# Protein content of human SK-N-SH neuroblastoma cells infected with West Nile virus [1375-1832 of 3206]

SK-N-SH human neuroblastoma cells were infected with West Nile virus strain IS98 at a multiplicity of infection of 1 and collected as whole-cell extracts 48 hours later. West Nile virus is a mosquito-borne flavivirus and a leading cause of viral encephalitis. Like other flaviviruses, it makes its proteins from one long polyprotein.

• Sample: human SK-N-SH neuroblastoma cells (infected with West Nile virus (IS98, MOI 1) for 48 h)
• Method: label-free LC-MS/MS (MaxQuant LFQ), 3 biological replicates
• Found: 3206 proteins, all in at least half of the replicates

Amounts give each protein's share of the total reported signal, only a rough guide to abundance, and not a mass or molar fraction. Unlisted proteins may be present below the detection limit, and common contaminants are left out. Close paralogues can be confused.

• AP2M1 | 77 ppm
• NDUFS4 | 77 ppm
• MTREX | 77 ppm
• PES1 | 77 ppm
• THOP1 | 77 ppm
• TIMM13 | 77 ppm
• SEC23A | 77 ppm
• RNPS1 | 77 ppm
• PRPF6 | 77 ppm
• SQSTM1 | 77 ppm
• EIF4A2 | 76 ppm
• ARHGEF1 | 76 ppm
• CDH2 | 76 ppm
• MRPL39 | 76 ppm
• MAPK1 | 76 ppm
• PDLIM4 | 76 ppm
• GGH | 76 ppm
• RPA3 | 76 ppm
• NUP107 | 76 ppm
• GNL3 | 76 ppm
• ATP5ME | 75 ppm
• CRTAP | 75 ppm
• TECR | 75 ppm
• ECI1 | 75 ppm
• HEXA | 75 ppm
• TUBG1/TUBG2 | 75 ppm
• KGD4 | 75 ppm
• PTPA | 75 ppm
• CPT1A | 75 ppm
• RSU1 | 75 ppm
• EIF2B1 | 75 ppm
• SNX2 | 75 ppm
• DYNC1LI1 | 75 ppm
• COPG2 | 75 ppm
• VBP1 | 75 ppm
• MRPL4 | 75 ppm
• RAP1GDS1 | 74 ppm
• MTAP | 74 ppm
• NUP62 | 74 ppm
• GLG1 | 74 ppm
• PHF5A | 74 ppm
• ABHD14B | 74 ppm
• NIPSNAP3A | 74 ppm
• ELAC2 | 74 ppm
• GFPT1 | 74 ppm
• COX7A2 | 74 ppm
• QDPR | 73 ppm
• GSDME | 73 ppm
• TIMM9 | 73 ppm
• PLXNB2 | 73 ppm
• YLPM1 | 73 ppm
• NRAS | 73 ppm
• RMDN1 | 73 ppm
• PPM1B | 73 ppm
• PRKAR1A | 72 ppm
• LSM8 | 72 ppm
• EMC1 | 72 ppm
• CRK | 72 ppm
• NEK7 | 72 ppm
• NHERF1 | 72 ppm
• NIP7 | 71 ppm
• IKBIP | 71 ppm
• UBA3 | 71 ppm
• ABCF2 | 71 ppm
• COPS8 | 71 ppm
• GNA13 | 71 ppm
• TBRG4 | 71 ppm
• PALM2AKAP2 | 71 ppm
• HDHD5 | 71 ppm
• DNAJC10 | 71 ppm
• AP3D1 | 71 ppm
• DYNC2H1 | 70 ppm
• PGRMC2 | 70 ppm
• ATAD1 | 70 ppm
• DECR1 | 70 ppm
• PRPF31 | 70 ppm
• M6PR | 70 ppm
• RAI14 | 70 ppm
• DIS3 | 70 ppm
• STXBP1 | 70 ppm
• CARHSP1 | 70 ppm
• AP2A2 | 70 ppm
• HMGN1 | 70 ppm
• MRPS27 | 70 ppm
• PRKRA | 69 ppm
• NCBP2 | 69 ppm
• PPP1R14B/LIMK2 | 69 ppm
• APPL2 | 69 ppm
• RBM12 | 69 ppm
• SCO1 | 69 ppm
• LRRFIP2 | 69 ppm
• NDUFA10 | 69 ppm
• IRGQ | 69 ppm
• GNS | 69 ppm
• ZMPSTE24 | 68 ppm
• TIMM8A | 68 ppm
• SNRPE | 68 ppm
• CHMP4B | 68 ppm
• CD81 | 68 ppm
• MRPL44 | 68 ppm
• NUP205 | 68 ppm
• CPSF3 | 68 ppm
• SAMM50 | 68 ppm
• MSI2 | 68 ppm
• MRPL11 | 68 ppm
• MCTS1 | 67 ppm
• DFFA | 67 ppm
• RBFOX2 | 67 ppm
• OVCA2 | 67 ppm
• TMX3 | 67 ppm
• HSPBP1 | 67 ppm
• REEP5 | 67 ppm
• NCBP1 | 67 ppm
• GTF2F1 | 67 ppm
• ILK | 67 ppm
• TOMM22 | 67 ppm
• RRP1B | 67 ppm
• CAPN5 | 67 ppm
• VPS4B | 67 ppm
• CLTB | 67 ppm
• ERLIN1 | 66 ppm
• FAM120A | 66 ppm
• RAB3GAP1 | 66 ppm
• NCAPH | 66 ppm
• EBNA1BP2 | 66 ppm
• ACAD9 | 66 ppm
• TPP1 | 66 ppm
• SYNM | 66 ppm
• SNW1 | 66 ppm
• SPAG9 | 66 ppm
• NUP153 | 66 ppm
• CIAPIN1 | 66 ppm
• PFDN1 | 66 ppm
• SMC2 | 65 ppm
• PPIH | 65 ppm
• PTPN1 | 65 ppm
• GPX1 | 65 ppm
• RRS1 | 65 ppm
• PRPF3 | 65 ppm
• CLPB | 64 ppm
• TXN2 | 64 ppm
• HACD3 | 64 ppm
• NDUFV2 | 64 ppm
• RNMT | 64 ppm
• LRP1 | 64 ppm
• LSM3 | 64 ppm
• CTNNBL1 | 64 ppm
• PPP2R2A | 64 ppm
• COX6C | 64 ppm
• TOMM34 | 64 ppm
• TWF1 | 64 ppm
• MRPL13 | 64 ppm
• UFC1 | 63 ppm
• MRPL38 | 63 ppm
• ECI2 | 63 ppm
• SYAP1 | 63 ppm
• ATP1A3 | 63 ppm
• RRP9 | 63 ppm
• MRPS23 | 63 ppm
• PWP2 | 63 ppm
• NAGK | 63 ppm
• SNRPB2 | 63 ppm
• GIT1 | 63 ppm
• ISOC2 | 63 ppm
• DYNLT1 | 62 ppm
• SEPTIN8 | 62 ppm
• GGCT | 62 ppm
• UBE2V2 | 62 ppm
• TCEA1 | 62 ppm
• NUP37 | 62 ppm
• NUP160 | 62 ppm
• SLTM | 62 ppm
• LSS | 62 ppm
• UROD | 62 ppm
• GALNT2 | 62 ppm
• GATAD2B | 61 ppm
• ASPSCR1 | 61 ppm
• TTC1 | 61 ppm
• EMG1 | 61 ppm
• WBP11 | 61 ppm
• MACROD1 | 61 ppm
• TMED9 | 61 ppm
• JPT2 | 61 ppm
• MTDH | 61 ppm
• FIP1L1 | 60 ppm
• CARM1 | 60 ppm
• SEC24D | 60 ppm
• ZC3H14 | 60 ppm
• TXLNA | 60 ppm
• UFM1 | 60 ppm
• CARS1 | 60 ppm
• ARHGEF2 | 60 ppm
• ATP5F1EP2/ATP5F1E | 60 ppm
• ALDH4A1 | 60 ppm
• NENF | 60 ppm
• DYNLRB1/DYNLRB2 | 60 ppm
• H3BN98 – 40S ribosomal protein S15a | 60 ppm
• EXOSC8 | 60 ppm
• NXF1 | 60 ppm
• MRPL46 | 59 ppm
• SYNE1 | 59 ppm
• BCKDHA | 59 ppm
• DNAJC7 | 59 ppm
• TBCD | 59 ppm
• ASNS | 59 ppm
• ACADSB | 59 ppm
• CAP2 | 59 ppm
• EXOSC6 | 59 ppm
• GRB2 | 59 ppm
• AP3M1 | 59 ppm
• CACNA2D1 | 59 ppm
• PPP1R7 | 59 ppm
• MYO5A | 59 ppm
• ZNF512 | 58 ppm
• SH3GL1 | 58 ppm
• UBXN1 | 58 ppm
• COL18A1 | 58 ppm
• PGM2 | 58 ppm
• PICALM | 58 ppm
• VAC14 | 58 ppm
• DR1 | 58 ppm
• MRPL49 | 58 ppm
• MRPL18 | 58 ppm
• GSTM3 | 58 ppm
• SRP54 | 58 ppm
• NHP2 | 58 ppm
• PRKAR2B | 58 ppm
• RAB18 | 58 ppm
• NOL11 | 58 ppm
• BCCIP | 57 ppm
• TIMM50 | 57 ppm
• EDF1 | 57 ppm
• CHMP5 | 57 ppm
• PDCD11 | 57 ppm
• HMGCL | 57 ppm
• MRPL1 | 57 ppm
• RBM28 | 57 ppm
• SEPHS1 | 57 ppm
• NCEH1 | 56 ppm
• CDK11B | 56 ppm
• MYCBP | 56 ppm
• PLD3 | 56 ppm
• FKBP7 | 56 ppm
• AFG3L2 | 56 ppm
• RPL22L1 | 56 ppm
• PDE12 | 55 ppm
• PFDN4 | 55 ppm
• NPM3 | 55 ppm
• UBQLN2 | 55 ppm
• MRPL53 | 55 ppm
• BLMH | 55 ppm
• EXOSC2 | 55 ppm
• EXOSC4 | 55 ppm
• HAT1 | 55 ppm
• MFAP1 | 55 ppm
• TMEM33 | 55 ppm
• DHX30 | 55 ppm
• PHPT1 | 55 ppm
• PNPO | 55 ppm
• LSM6 | 55 ppm
• SEC61A1/SEC61A2 | 55 ppm
• PON2 | 55 ppm
• PSPH | 55 ppm
• RBX1 | 55 ppm
• HMGA2 | 54 ppm
• MAGEA10 | 54 ppm
• UFD1 | 54 ppm
• ATP6V1E1 | 54 ppm
• KDM1A | 54 ppm
• CLPP | 54 ppm
• DDX50 | 54 ppm
• NAT10 | 54 ppm
• ARHGEF7 | 53 ppm
• RHOG | 53 ppm
• DPY30 | 53 ppm
• NXT2 | 53 ppm
• PTPN11 | 53 ppm
• CCDC124 | 53 ppm
• WDR26 | 53 ppm
• PELP1 | 53 ppm
• RFC5 | 53 ppm
• YTHDF2 | 53 ppm
• ACSL3 | 53 ppm
• MRPS34 | 53 ppm
• ITGA1 | 53 ppm
• DNAJC13 | 53 ppm
• ACAA1 | 52 ppm
• CPSF2 | 52 ppm
• TBL2 | 52 ppm
• NAA50 | 52 ppm
• NCKAP1 | 52 ppm
• ATP6V0D1 | 52 ppm
• SSR1 | 52 ppm
• UBE2Z | 52 ppm
• AP1M1 | 52 ppm
• CEBPZ | 52 ppm
• ATXN10 | 52 ppm
• PPT1 | 52 ppm
• DAP3 | 52 ppm
• ALDH16A1 | 52 ppm
• RAB21 | 52 ppm
• CD151 | 51 ppm
• UBE2D3/UBE2D2 | 51 ppm
• BROX | 51 ppm
• TSNAX | 51 ppm
• GNG5 | 51 ppm
• TBL1XR1/TBL1X | 51 ppm
• MRPS25 | 51 ppm
• ZRANB2 | 51 ppm
• THOC6 | 51 ppm
• HSPA2 | 51 ppm
• LANCL1 | 51 ppm
• NIT1 | 51 ppm
• VPS26A | 51 ppm
• NRCAM | 51 ppm
• BUD31 | 51 ppm
• NDUFA9 | 50 ppm
• TJP2 | 50 ppm
• IK | 50 ppm
• IDH3G | 50 ppm
• EPHA2 | 50 ppm
• PTGES2 | 50 ppm
• AKR7A2 | 50 ppm
• GNA11 | 50 ppm
• RBMS1 | 50 ppm
• AHCYL1/AHCYL2 | 50 ppm
• HM13 | 50 ppm
• PRP4K | 50 ppm
• ARGLU1 | 50 ppm
• TOMM20 | 50 ppm
• TMEM109 | 49 ppm
• MRPL41 | 49 ppm
• PTRHD1 | 49 ppm
• EEF1E1 | 49 ppm
• MRPS31 | 49 ppm
• UBE2K | 49 ppm
• NDUFS6 | 49 ppm
• UBE2O | 49 ppm
• GORASP2 | 49 ppm
• PSMD10 | 49 ppm
• UFL1 | 49 ppm
• MACF1 | 49 ppm
• IDE | 49 ppm
• MRPL21 | 49 ppm
• NAE1 | 49 ppm
• OXSR1 | 48 ppm
• LYPLA1 | 48 ppm
• PRCC | 48 ppm
• HK2 | 48 ppm
• PARVA | 48 ppm
• IRF2BP2 | 48 ppm
• PSMD9 | 48 ppm
• UBFD1 | 48 ppm
• LAMTOR2 | 48 ppm
• POLR2C | 48 ppm
• SDF4 | 48 ppm
• PIN1 | 48 ppm
• RBM10 | 47 ppm
• LSM12 | 47 ppm
• TES | 47 ppm
• KYAT3 | 47 ppm
• RUFY1 | 47 ppm
• NUP85 | 47 ppm
• NUCB2 | 47 ppm
• PQBP1 | 47 ppm
• BTF3L4 | 47 ppm
• POLR2H | 47 ppm
• ENY2 | 47 ppm
• NUP35 | 47 ppm
• WBP2 | 47 ppm
• SAMHD1 | 47 ppm
• ZC3H4 | 47 ppm
• PDXK | 47 ppm
• PAF1 | 47 ppm
• PFKL | 46 ppm
• NCLN | 46 ppm
• LSM4 | 46 ppm
• MRPS18B | 46 ppm
• FAM98B | 46 ppm
• TFB2M | 46 ppm
• TLN2 | 46 ppm
• ARFGAP1 | 46 ppm
• CORO7 | 46 ppm
• ATP5F1D | 46 ppm
• TM9SF2 | 46 ppm
• LBR | 46 ppm
• ANGEL2 | 46 ppm
• RELA | 45 ppm
• USP9X | 45 ppm
• RSF1 | 45 ppm
• DCTPP1 | 45 ppm
• ABHD11 | 45 ppm
• FECH | 45 ppm
• BZW2 | 45 ppm
• PPIL1 | 45 ppm
• LSM14B | 45 ppm
• PTCD3 | 45 ppm
• MPHOSPH10 | 45 ppm
• CHMP2A | 45 ppm
• PCBD1 | 45 ppm
• NDUFS8 | 45 ppm
• ADI1 | 45 ppm
• ARID1A | 45 ppm
• TKFC | 45 ppm
• EDC3 | 45 ppm
• SRSF5 | 45 ppm
• RAD21 | 45 ppm
• DPP7 | 45 ppm
• POLR1C | 45 ppm
• GBE1 | 45 ppm
• ATOX1 | 44 ppm
• MRPS9 | 44 ppm
• ILVBL | 44 ppm
• MTX1 | 44 ppm
• PPOX | 44 ppm
• ASAH1 | 44 ppm
• GMPR2 | 44 ppm
• HSD17B12 | 44 ppm
• KPNA1 | 44 ppm
• EFHD2 | 44 ppm
• PPIE | 44 ppm
• ATP6V0A1 | 44 ppm
• PHF6 | 44 ppm
• DDC | 44 ppm
• PIGN | 43 ppm
• LSM7 | 43 ppm
• ATRX | 43 ppm
• RHOC | 43 ppm
• SEC63 | 43 ppm
• CHCHD2/CHCHD2P9 | 43 ppm
• EMC2 | 43 ppm
• DNPH1 | 43 ppm
• NUDCD3 | 43 ppm
• CASP3 | 43 ppm
• CPT2 | 43 ppm
• UTP18 | 43 ppm
• FAM91A1 | 43 ppm
• TTLL12 | 43 ppm
• PDPR | 43 ppm
• NIF3L1 | 43 ppm
• SACM1L | 43 ppm
• SLC25A22 | 43 ppm
• RRP15 | 43 ppm
• DENR | 43 ppm
• CZIB | 42 ppm
• ISG15 | 42 ppm
• NUDCD1 | 42 ppm
• FAM114A1 | 42 ppm
• GTF3C4 | 42 ppm
• MRPS2 | 42 ppm
• PRAF2 | 42 ppm
• EIF4EBP1 | 42 ppm
• GALE | 42 ppm
• RRM1 | 42 ppm
• RBM12B | 42 ppm
• SEC16A | 42 ppm
• LAMTOR5 | 42 ppm
• RAD23A | 42 ppm